# Cell division control protein Cdc28 (RHTO_00671) in Rhodotorula toruloides [M7WPC2]

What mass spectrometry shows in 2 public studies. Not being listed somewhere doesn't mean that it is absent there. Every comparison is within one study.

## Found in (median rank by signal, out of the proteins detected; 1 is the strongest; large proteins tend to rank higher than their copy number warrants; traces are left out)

• cultured cells [#1200 of 3000 (2 studies)]

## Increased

• Rhodotorula toruloides cells grown on xylose in batch bioreactors; adapted strain with 20 mmol/L H2O2 (171 h) vs parental strain without H2O2 (168 h), both in late stationary phase: 1.7x (n=3)

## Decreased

• Rhodotorula toruloides cells grown on xylose in batch bioreactors; 120 h stationary phase vs 48 h exponential phase: 3.1x (n=3)
• Rhodotorula toruloides cells grown on xylose in batch bioreactors; 168 h late stationary phase vs 48 h exponential phase: 3.4x (n=3)